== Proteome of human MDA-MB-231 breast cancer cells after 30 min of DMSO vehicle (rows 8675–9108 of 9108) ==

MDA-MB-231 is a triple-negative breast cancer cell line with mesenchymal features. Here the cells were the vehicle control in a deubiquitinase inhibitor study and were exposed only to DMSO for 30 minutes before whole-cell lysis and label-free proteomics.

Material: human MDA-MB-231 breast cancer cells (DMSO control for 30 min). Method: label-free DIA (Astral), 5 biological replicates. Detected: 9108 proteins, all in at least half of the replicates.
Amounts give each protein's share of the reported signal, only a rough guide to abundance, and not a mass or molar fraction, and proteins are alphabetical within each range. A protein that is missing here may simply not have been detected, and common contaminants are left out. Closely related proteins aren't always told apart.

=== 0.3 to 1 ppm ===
- AASDH (Beta-alanine-activating enzyme)
- ACKR3 (Atypical chemokine receptor 3)
- ADAM22 (Disintegrin and metalloproteinase domain-containing protein 22)
- AK5 (Adenylate kinase isoenzyme 5)
- AMMECR1L (AMMECR1-like protein)
- AREL1 (Apoptosis-resistant E3 ubiquitin protein ligase 1)
- ARHGEF39 (Rho guanine nucleotide exchange factor 39)
- ATAD2B (ATPase family AAA domain-containing protein 2B)
- BLTP1 (Bridge-like lipid transfer protein family member 1)
- BRI3 (Membrane protein BRI3)
- C1orf159 (Uncharacterized protein C1orf159)
- C1orf53 (Uncharacterized protein C1orf53)
- CASTOR1 (Cytosolic arginine sensor for mTORC1 subunit 1)
- CD109 (CD109 antigen)
- CELSR2 (Cadherin EGF LAG seven-pass G-type receptor 2)
- CEP295 (Centrosomal protein of 295 kDa)
- CEP85L (Centrosomal protein of 85 kDa-like)
- CFP (Properdin)
- CHPT1 (Cholinephosphotransferase 1)
- CHST10 (Carbohydrate sulfotransferase 10)
- CILK1 (Serine/threonine-protein kinase ICK)
- CLCN2 (Chloride channel protein 2)
- COL4A1 (Collagen alpha-1(IV) chain)
- COL5A2 (Collagen alpha-2(V) chain)
- CPNE7 (Copine-7)
- CPT1C (Palmitoyl thioesterase CPT1C)
- CRISPLD2 (Cysteine-rich secretory protein LCCL domain-containing 2)
- CXXC5 (CXXC-type zinc finger protein 5)
- DHX58 (ATP-dependent RNA helicase DHX58)
- DTX3 (Probable E3 ubiquitin-protein ligase DTX3)
- DUSP22 (Dual specificity protein phosphatase 22)
- E2F7 (Transcription factor E2F7)
- EID2 (EP300-interacting inhibitor of differentiation 2)
- ELOVL6 (Very long chain fatty acid elongase 6)
- ERCC6L2 (DNA excision repair protein ERCC-6-like 2)
- ETAA1 (Ewing's tumor-associated antigen 1)
- FAM117A (Protein FAM117A)
- FAM13B (Protein FAM13B)
- FAM171A2 (Protein FAM171A2)
- FLVCR2 (Choline/ethanolamine transporter FLVCR2)
- FOXC1 (Forkhead box protein C1)
- FRS2 (Fibroblast growth factor receptor substrate 2)
- FUT4 (Alpha-(1,3)-fucosyltransferase 4)
- FYN (Tyrosine-protein kinase Fyn)
- G2E3 (G2/M phase-specific E3 ubiquitin-protein ligase)
- GAL (Galanin peptides)
- GAS2L3 (GAS2-like protein 3)
- GPANK1 (G patch domain and ankyrin repeat-containing protein 1)
- HDAC10 (Polyamine deacetylase HDAC10)
- HDAC5 (Histone deacetylase 5)
- HEMK1 (MTRF1L release factor glutamine methyltransferase)
- HINFP (Histone H4 transcription factor)
- HSD3B1 (3 beta-hydroxysteroid dehydrogenase/Delta 5-->4-isomerase type 1)
- IPP (Actin-binding protein IPP)
- IQCE (IQ domain-containing protein E)
- JPH2 (Junctophilin-2)
- JRK (Jerky protein homolog)
- KCNQ5 (Potassium voltage-gated channel subfamily KQT member 5)
- KIAA0232 (Uncharacterized protein KIAA0232)
- KIAA1549 (UPF0606 protein KIAA1549)
- KLHL12 (Kelch-like protein 12)
- KRCC1 (Lysine-rich coiled-coil protein 1)
- KSR1 (Kinase suppressor of Ras 1)
- LIPG (Endothelial lipase)
- LRRC45 (Leucine-rich repeat-containing protein 45)
- LYSMD1 (LysM and putative peptidoglycan-binding domain-containing protein 1)
- MAP6D1 (MAP6 domain-containing protein 1)
- MARCHF3 (E3 ubiquitin-protein ligase MARCHF3)
- MCC (Colorectal mutant cancer protein)
- MEGF8 (Multiple epidermal growth factor-like domains protein 8)
- MFSD4B (Sodium-dependent glucose transporter 1)
- MSANTD4 (Myb/SANT-like DNA-binding domain-containing protein 4)
- MTMR10 (Myotubularin-related protein 10)
- MTRF1 (Peptide chain release factor 1, mitochondrial)
- MYNN (Myoneurin)
- NAA60 (N-alpha-acetyltransferase 60)
- NEIL3 (Endonuclease 8-like 3)
- NEK3 (Serine/threonine-protein kinase Nek3)
- NPHP4 (Nephrocystin-4)
- PAQR3 (Progestin and adipoQ receptor family member 3)
- PCDH7 (Protocadherin-7)
- PDGFC (Platelet-derived growth factor C)
- PER1 (Period circadian protein homolog 1)
- PEX7 (Peroxisomal targeting signal 2 receptor)
- PLEKHN1 (Pleckstrin homology domain-containing family N member 1)
- PLXDC2 (Plexin domain-containing protein 2)
- PNMA8A (Paraneoplastic antigen-like protein 8A)
- PPP1R12B (Protein phosphatase 1 regulatory subunit 12B)
- PPP1R3F (Protein phosphatase 1 regulatory subunit 3F)
- PRICKLE3 (Prickle planar cell polarity protein 3)
- RARA (Retinoic acid receptor alpha)
- RBM48 (RNA-binding protein 48)
- RCAN3 (Calcipressin-3)
- REV1 (DNA repair protein REV1)
- REXO1 (RNA exonuclease 1 homolog)
- RIC1 (Guanine nucleotide exchange factor subunit RIC1)
- RNPEPL1 (Aminopeptidase RNPEPL1)
- SETD5 (Histone-lysine N-methyltransferase SETD5)
- SLC12A8 (Solute carrier family 12 member 8)
- SLC22A4 (Solute carrier family 22 member 4)
- SLC25A23 (Mitochondrial adenyl nucleotide antiporter SLC25A23)
- SLC25A28 (Mitoferrin-2)
- SLC41A2 (Solute carrier family 41 member 2)
- SLC4A10 (Sodium-driven chloride bicarbonate exchanger)
- SOCS2 (Suppressor of cytokine signaling 2)
- SP140L (Nuclear body protein SP140-like protein)
- SP6 (Transcription factor Sp6)
- SPIDR (DNA repair-scaffolding protein)
- SPIN3 (Spindlin-3)
- SPRED2 (Sprouty-related, EVH1 domain-containing protein 2)
- TASP1 (Threonine aspartase 1)
- TBC1D16 (TBC1 domain family member 16)
- TENT2 (Poly(A) RNA polymerase GLD2)
- TRAF3IP2 (E3 ubiquitin ligase TRAF3IP2)
- TRANK1 (TPR and ankyrin repeat-containing protein 1)
- TRMT2B (tRNA (uracil-5-)-methyltransferase homolog B)
- TTLL5 (Tubulin polyglutamylase TTLL5)
- UBE3D (E3 ubiquitin-protein ligase E3D)
- USP12 (Ubiquitin carboxyl-terminal hydrolase 12)
- VSIR (V-type immunoglobulin domain-containing suppressor of T-cell activation)
- VWA5A (von Willebrand factor A domain-containing protein 5A)
- WSB2 (WD repeat and SOCS box-containing protein 2)
- YBX2 (Y-box-binding protein 2)
- ZBED6 (Zinc finger BED domain-containing protein 6)
- ZBTB43 (Zinc finger and BTB domain-containing protein 43)
- ZBTB45 (Zinc finger and BTB domain-containing protein 45)
- ZBTB48 (Zinc finger and BTB domain-containing protein 48)
- ZC3H10 (Zinc finger CCCH domain-containing protein 10)
- ZC3H3 (Zinc finger CCCH domain-containing protein 3)
- ZDHHC21 (Palmitoyltransferase ZDHHC21)
- ZFAT (Zinc finger protein ZFAT)
- ZFP82 (Zinc finger protein 82 homolog)
- ZNF114 (Zinc finger protein 114)
- ZNF239 (Zinc finger protein 239)
- ZNF263 (Zinc finger protein 263)
- ZNF324 (Zinc finger protein 324A)
- ZNF385A (Zinc finger protein 385A)
- ZNF410 (Zinc finger protein 410)
- ZNF653 (Zinc finger protein 653)
- ZNF7 (Zinc finger protein 7)
- ZNF721 (Zinc finger protein 721)

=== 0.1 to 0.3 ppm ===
- ABHD13 (Protein ABHD13)
- ACAP3 (Arf-GAP with coiled-coil, ANK repeat and PH domain-containing protein 3)
- ADIPOR2 (Adiponectin receptor protein 2)
- AKAP5 (A-kinase anchor protein 5)
- AKNA (Microtubule organization protein AKNA)
- ALDOB (Fructose-bisphosphate aldolase B)
- AMIGO1 (Amphoterin-induced protein 1)
- ANO8 (Anoctamin-8)
- APH1B (Gamma-secretase subunit APH-1B)
- APOL1 (Apolipoprotein L1)
- ARAP2 (Arf-GAP with Rho-GAP domain, ANK repeat and PH domain-containing protein 2)
- ARSJ (Arylsulfatase J)
- ATP7B (Copper-transporting ATPase 2)
- ATXN7L1 (Ataxin-7-like protein 1)
- B3GNT5 (Lactosylceramide 1,3-N-acetyl-beta-D-glucosaminyltransferase)
- BBS10 (BBSome complex assembly protein BBS10)
- BCL2L11 (Bcl-2-like protein 11)
- BCL6 (B-cell lymphoma 6 protein)
- C11orf24 (Uncharacterized protein C11orf24)
- C1QTNF3 (Complement C1q tumor necrosis factor-related protein 3)
- C2 (Complement C2)
- CAPS (Calcyphosin)
- CARD16 (Caspase recruitment domain-containing protein 16)
- CBY1 (Protein chibby homolog 1)
- CC2D2A (Coiled-coil and C2 domain-containing protein 2A)
- CCDC106 (Coiled-coil domain-containing protein 106)
- CCDC80 (Coiled-coil domain-containing protein 80)
- CCNQ (Cyclin-Q)
- CDH13 (Cadherin-13)
- CDK10 (Cyclin-dependent kinase 10)
- CEP104 (Centrosomal protein of 104 kDa)
- CEP162 (Centrosomal protein of 162 kDa)
- CEP57L1 (Centrosomal protein CEP57L1)
- CFLAR (CASP8 and FADD-like apoptosis regulator)
- CNKSR3 (Connector enhancer of kinase suppressor of ras 3)
- CRACDL (CRACD-like protein)
- CTSV (Cathepsin L2)
- DCLK2 (Serine/threonine-protein kinase DCLK2)
- DCLRE1C (Protein artemis)
- DEPDC1B (DEP domain-containing protein 1B)
- DIXDC1 (Dixin)
- DNAAF9 (Dynein axonemal assembly factor 9)
- DPYS (Dihydropyrimidinase)
- DYRK1B (Dual specificity tyrosine-phosphorylation-regulated kinase 1B)
- E2F1 (Transcription factor E2F1)
- EFHC1 (EF-hand domain-containing protein 1)
- ETS2 (Protein C-ets-2)
- FBLN7 (Fibulin-7)
- FBXL19 (F-box/LRR-repeat protein 19)
- FBXO8 (F-box only protein 8)
- FOXN3 (Forkhead box protein N3)
- FRMD4B (FERM domain-containing protein 4B)
- GADD45B (Growth arrest and DNA damage-inducible protein GADD45 beta)
- GALNT12 (Polypeptide N-acetylgalactosaminyltransferase 12)
- GATA3 (Trans-acting T-cell-specific transcription factor GATA-3)
- GFOD2 (Glucose-fructose oxidoreductase domain-containing protein 2)
- GK2 (Glycerol kinase 2)
- GLCCI1 (Glucocorticoid-induced transcript 1 protein)
- GLI3 (Transcriptional activator GLI3)
- GMCL1 (Germ cell-less protein-like 1)
- GNG2 (Guanine nucleotide-binding protein G(I)/G(S)/G(O) subunit gamma-2)
- GRIP1 (Glutamate receptor-interacting protein 1)
- HES1 (Transcription factor HES-1)
- HKDC1 (Hexokinase HKDC1)
- HPS1 (BLOC-3 complex member HPS1)
- HSD17B2 (17-beta-hydroxysteroid dehydrogenase type 2)
- IFT43 (Intraflagellar transport protein 43 homolog)
- INVS (Inversin)
- IPPK (Inositol-pentakisphosphate 2-kinase)
- JCAD (Junctional cadherin 5-associated protein)
- JPH1 (Junctophilin-1)
- KAT6B (Histone acetyltransferase KAT6B)
- KATNIP (Katanin-interacting protein)
- KCTD2 (BTB/POZ domain-containing protein KCTD2)
- KDELR2 (ER lumen protein-retaining receptor 2)
- KICS2 (KICSTOR subunit 2)
- KIF7 (Kinesin-like protein KIF7)
- KLF4 (Krueppel-like factor 4)
- KLHL21 (Kelch-like protein 21)
- KLHL25 (Kelch-like protein 25)
- KMT5B (Histone-lysine N-methyltransferase KMT5B)
- KRBA1 (Protein KRBA1)
- LDLRAD3 (Low-density lipoprotein receptor class A domain-containing protein 3)
- LENG9 (Leukocyte receptor cluster member 9)
- LETM2 (LETM1 domain-containing protein LETM2, mitochondrial)
- LRP4 (Low-density lipoprotein receptor-related protein 4)
- LYRM1 (LYR motif-containing protein 1)
- MBLAC1 (Metallo-beta-lactamase domain-containing protein 1)
- MDM1 (Nuclear protein MDM1)
- METTL21A (Protein N-lysine methyltransferase METTL21A)
- METTL25 (Probable methyltransferase-like protein 25)
- MFSD9 (Major facilitator superfamily domain-containing protein 9)
- MIIP (Migration and invasion-inhibitory protein)
- MRNIP (MRN complex-interacting protein)
- MSANTD3 (Myb/SANT-like DNA-binding domain-containing protein 3)
- MYH16 (Putative uncharacterized protein MYH16)
- NAGS (N-acetylglutamate synthase, mitochondrial)
- NEU3 (Sialidase-3)
- NFE2L2 (Nuclear factor erythroid 2-related factor 2)
- NFE2L3 (Nuclear factor erythroid 2-related factor 3)
- NKX3-1 (Homeobox protein Nkx-3.1)
- NOXA1 (NADPH oxidase activator 1)
- OAS1 (2'-5'-oligoadenylate synthase 1)
- ODC1 (Ornithine decarboxylase)
- ODF2L (Protein BCAP)
- ORAI3 (Protein orai-3)
- PANK1 (Pantothenate kinase 1)
- PBX1 (Pre-B-cell leukemia transcription factor 1)
- PCDHGB2 (Protocadherin gamma-B2)
- PDE4A (3',5'-cyclic-AMP phosphodiesterase 4A)
- PER2 (Period circadian protein homolog 2)
- PER3 (Period circadian protein homolog 3)
- PHOSPHO2 (Pyridoxal phosphate phosphatase PHOSPHO2)
- PIGM (GPI alpha-1,4-mannosyltransferase I, catalytic subunit)
- PLK2 (Serine/threonine-protein kinase PLK2)
- PLSCR1 (Phospholipid scramblase 1)
- PLXNB1 (Plexin-B1)
- PPP1R15B (Protein phosphatase 1 regulatory subunit 15B)
- PPP1R3G (Protein phosphatase 1 regulatory subunit 3G)
- PPRC1 (Peroxisome proliferator-activated receptor gamma coactivator-related protein 1)
- PRDM4 (PR domain zinc finger protein 4)
- PRICKLE1 (Prickle-like protein 1)
- PRR14 (Proline-rich protein 14)
- RAD51D (DNA repair protein RAD51 homolog 4)
- RDH10 (Retinol dehydrogenase 10)
- RECK (Reversion-inducing cysteine-rich protein with Kazal motifs)
- RFFL (E3 ubiquitin-protein ligase rififylin)
- RGL1 (Ral guanine nucleotide dissociation stimulator-like 1)
- RGS14 (Regulator of G-protein signaling 14)
- RTKN2 (Rhotekin-2)
- S100P (Protein S100-P)
- SCAND3 (SCAN domain-containing protein 3)
- SCARA3 (Scavenger receptor class A member 3)
- SCHIP1/IQCJ-SCHIP1 (Schwannomin-interacting protein 1)
- SDHAF1 (Succinate dehydrogenase assembly factor 1, mitochondrial)
- SDK1 (Protein sidekick-1)
- SEMA3B (Semaphorin-3B)
- SESN1 (Sestrin-1)
- SGSM3 (Small G protein signaling modulator 3)
- SHPRH (E3 ubiquitin-protein ligase SHPRH)
- SIAH2 (E3 ubiquitin-protein ligase SIAH2)
- SIK1 (Serine/threonine-protein kinase SIK1)
- SIX5 (Homeobox protein SIX5)
- SKIL (Ski-like protein)
- SLAIN1 (SLAIN motif-containing protein 1)
- SLC25A38 (Mitochondrial glycine transporter)
- SLC25A42 (Mitochondrial coenzyme A transporter SLC25A42)
- SLC35A1 (CMP-sialic acid transporter)
- SLF1 (SMC5-SMC6 complex localization factor protein 1)
- SLFN12 (Ribonuclease SLFN12)
- SLX4 (Structure-specific endonuclease subunit SLX4)
- SMOX (Spermine oxidase)
- SNAPC4 (snRNA-activating protein complex subunit 4)
- SOX12 (Transcription factor SOX-12)
- SPIN4 (Spindlin-4)
- SPRING1 (SREBP regulating gene protein)
- STARD5 (StAR-related lipid transfer protein 5)
- SYDE2 (Rho GTPase-activating protein SYDE2)
- TBC1D8 (TBC1 domain family member 8)
- TET2 (Methylcytosine dioxygenase TET2)
- TICAM2 (TIR domain-containing adapter molecule 2)
- TIGD2 (Tigger transposable element-derived protein 2)
- TMEM200B (Transmembrane protein 200B)
- TMEM54 (Transmembrane protein 54)
- TNK2 (Activated CDC42 kinase 1)
- TRIB3 (Tribbles homolog 3)
- TSC22D3 (TSC22 domain family protein 3)
- TUBD1 (Tubulin delta chain)
- UBOX5 (RING finger protein 37)
- UNKL (Putative E3 ubiquitin-protein ligase UNKL)
- USP27X (Ubiquitin carboxyl-terminal hydrolase 27)
- WHAMM (WASP homolog-associated protein with actin, membranes and microtubules)
- ZBTB18 (Zinc finger and BTB domain-containing protein 18)
- ZBTB3 (Zinc finger and BTB domain-containing protein 3)
- ZC3H6 (Zinc finger CCCH domain-containing protein 6)
- ZDHHC12 (Palmitoyltransferase ZDHHC12)
- ZFPM1 (Zinc finger protein ZFPM1)
- ZNF160 (Zinc finger protein 160)
- ZNF189 (Zinc finger protein 189)
- ZNF202 (Zinc finger protein 202)
- ZNF212 (Zinc finger protein 212)
- ZNF236 (Zinc finger protein 236)
- ZNF275 (Zinc finger protein 275)
- ZNF276 (Zinc finger protein 276)
- ZNF32 (Zinc finger protein 32)
- ZNF335 (Zinc finger protein 335)
- ZNF358 (Zinc finger protein 358)
- ZNF391 (Zinc finger protein 391)
- ZNF408 (Zinc finger protein 408)
- ZNF436 (Zinc finger protein 436)
- ZNF445 (Zinc finger protein 445)
- ZNF611 (Zinc finger protein 611)
- ZNF623 (Zinc finger protein 623)
- ZNF654 (Zinc finger protein 654)
- ZNF697 (Zinc finger protein 697)
- ZNF791 (Zinc finger protein 791)
- ZNF845 (Zinc finger protein 845)

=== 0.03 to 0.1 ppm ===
- ADCY6 (Adenylate cyclase type 6)
- ANKS3 (Ankyrin repeat and SAM domain-containing protein 3)
- ASB13 (Ankyrin repeat and SOCS box protein 13)
- C2orf42 (Uncharacterized protein C2orf42)
- C9orf85 (Uncharacterized protein C9orf85)
- CACNB3 (Voltage-dependent L-type calcium channel subunit beta-3)
- CBARP (Voltage-dependent calcium channel beta subunit-associated regulatory protein)
- CDKN1C (Cyclin-dependent kinase inhibitor 1C)
- CLEC11A (C-type lectin domain family 11 member A)
- DAPK1 (Death-associated protein kinase 1)
- DMWD (Dystrophia myotonica WD repeat-containing protein)
- DNMT3B (DNA (cytosine-5)-methyltransferase 3B)
- DTNA (Dystrobrevin alpha)
- EPSTI1 (Epithelial-stromal interaction protein 1)
- ETNK2 (Ethanolamine kinase 2)
- FAM171B (Protein FAM171B)
- FAM53B (Protein FAM53B)
- FANCE (Fanconi anemia group E protein)
- GCNT1 (Beta-1,3-galactosyl-O-glycosyl-glycoprotein beta-1,6-N-acetylglucosaminyltransferase)
- GPR137 (Integral membrane protein GPR137)
- HBP1 (HMG box-containing protein 1)
- IER5 (Immediate early response gene 5 protein)
- IFI44 (Interferon-induced protein 44)
- ILDR2 (Immunoglobulin-like domain-containing receptor 2)
- INSIG2 (Insulin-induced gene 2 protein)
- ITGB2 (Integrin beta-2)
- KITLG (Kit ligand)
- KLF3 (Krueppel-like factor 3)
- LIPT2 (Octanoyl-[acyl-carrier-protein]:protein N-octanoyltransferase LIPT2, mitochondrial)
- LRIG3 (Leucine-rich repeats and immunoglobulin-like domains protein 3)
- MCM9 (DNA helicase MCM9)
- MFSD5 (Molybdate-anion transporter)
- MT1L (Metallothionein-1L)
- MTF1 (Metal regulatory transcription factor 1)
- MX2 (Interferon-induced GTP-binding protein Mx2)
- NAT9 (Alpha/beta-tubulin-N-acetyltransferase 9)
- NLGN2 (Neuroligin-2)
- NRIP1 (Nuclear receptor-interacting protein 1)
- OSBPL7 (Oxysterol-binding protein-related protein 7)
- PALB2 (Partner and localizer of BRCA2)
- PCNX1 (Pecanex-like protein 1)
- PCNX4 (Pecanex-like protein 4)
- PGBD1 (PiggyBac transposable element-derived protein 1)
- PHLDA3 (Pleckstrin homology-like domain family A member 3)
- PHTF2 (Protein PHTF2)
- PINK1 (Serine/threonine-protein kinase PINK1, mitochondrial)
- RADX (RPA-related protein RADX)
- RHPN1 (Rhophilin-1)
- RNF145 (RING finger protein 145)
- SFI1 (Protein SFI1 homolog)
- SGSM2 (Small G protein signaling modulator 2)
- SH3RF3 (E3 ubiquitin-protein ligase SH3RF3)
- SLC25A39 (Mitochondrial glutathione transporter SLC25A39)
- SPHK1 (Sphingosine kinase 1)
- STRADB (STE20-related kinase adapter protein beta)
- SYNGR1 (Synaptogyrin-1)
- TENT5C (Terminal nucleotidyltransferase 5C)
- TMPRSS2 (Transmembrane protease serine 2)
- TNS1 (Tensin-1)
- TRIM39 (E3 ubiquitin-protein ligase TRIM39)
- TRIM68 (E3 ubiquitin-protein ligase TRIM68)
- UHMK1 (Serine/threonine-protein kinase Kist)
- USP31 (Ubiquitin carboxyl-terminal hydrolase 31)
- USP45 (Ubiquitin carboxyl-terminal hydrolase 45)
- ZBED4 (Zinc finger BED domain-containing protein 4)
- ZBTB41 (Zinc finger and BTB domain-containing protein 41)
- ZFP1 (Zinc finger protein 1 homolog)
- ZNF16 (Zinc finger protein 16)
- ZNF3 (Zinc finger protein 3)
- ZNF397 (Zinc finger protein 397)
- ZNF562 (Zinc finger protein 562)
- ZNF692 (Zinc finger protein 692)
- ZNF780A (Zinc finger protein 780A)

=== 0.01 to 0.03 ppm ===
- ANKRD9 (Ankyrin repeat domain-containing protein 9)
- C14orf93 (Uncharacterized protein C14orf93)
- CDH6 (Cadherin-6)
- DCLRE1B (5' exonuclease Apollo)
- DZIP3 (E3 ubiquitin-protein ligase DZIP3)
- FAM13A (Protein FAM13A)
- FAM222B (Protein FAM222B)
- HELQ (Helicase POLQ-like)
- IL17RD (Interleukin-17 receptor D)
- LRFN4 (Leucine-rich repeat and fibronectin type-III domain-containing protein 4)
- LTBP2 (Latent-transforming growth factor beta-binding protein 2)
- MAGEF1 (Melanoma-associated antigen F1)
- NALCN (Sodium leak channel NALCN)
- NR1D2 (Nuclear receptor subfamily 1 group D member 2)
- TCFL5 (Transcription factor-like 5 protein)

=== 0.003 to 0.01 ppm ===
- BFAR (Bifunctional apoptosis regulator)
- DELE1 (DAP3-binding cell death enhancer 1)
- DPF1 (Zinc finger protein neuro-d4)
- ERMARD (Endoplasmic reticulum membrane-associated RNA degradation protein)
- FANCB (Fanconi anemia group B protein)
- LY96 (Lymphocyte antigen 96)
- MAP10 (Microtubule-associated protein 10)
- USPL1 (SUMO-specific isopeptidase USPL1)